**cg12288 RRM domain-containing protein, Drosophila melanogaster**

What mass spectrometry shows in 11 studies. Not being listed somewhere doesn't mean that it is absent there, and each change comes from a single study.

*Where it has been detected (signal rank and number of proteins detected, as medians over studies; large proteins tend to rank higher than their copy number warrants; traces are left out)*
• prepupa: #2800 of 6900 (1 study)
• larva: #2700 of 5100 (2 studies, 2100 to 3300)
• head: #3100 of 5800 (2 studies, 2900 to 3300)
• testis: #3600 of 5700 (1 study)

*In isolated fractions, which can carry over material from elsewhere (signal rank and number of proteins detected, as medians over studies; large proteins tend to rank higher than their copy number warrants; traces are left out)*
• Kc167 cells, nucleus: #560 of 3600 (1 study)
• embryo, nucleus: #770 of 3600 (1 study)

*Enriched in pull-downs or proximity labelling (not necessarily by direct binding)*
• anti-protein A pull-downs from cryo-milled Drosophila melanogaster embryos; NTAP-Ph pull-down vs mock pull-down: 5.4x (n=3)
• anti-FLAG pull-downs from Drosophila melanogaster ovaries; H2A.Z-FlagHA pull-down vs control pull-down: quantified only in H2A.Z bait (n=3)

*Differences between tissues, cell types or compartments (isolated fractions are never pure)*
• Drosophila melanogaster; jump muscle vs flight muscle: 1.5x higher (n=2)

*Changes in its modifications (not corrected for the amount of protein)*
• K101 SUMOylation (diGly remnant on lysine) (Q9VJG2): ovaries of adult Drosophila melanogaster, Ni-affinity purified and K-GG enriched; 6xHis-SUMO-TR pull-down vs wild-type control pull-down: quantified only in His-SUMO (n=3)
• K93 SUMOylation (diGly remnant on lysine) (Q9VJG2): ovaries of adult Drosophila melanogaster, Ni-affinity purified and K-GG enriched; 6xHis-SUMO-TR pull-down vs wild-type control pull-down: quantified only in His-SUMO (n=3)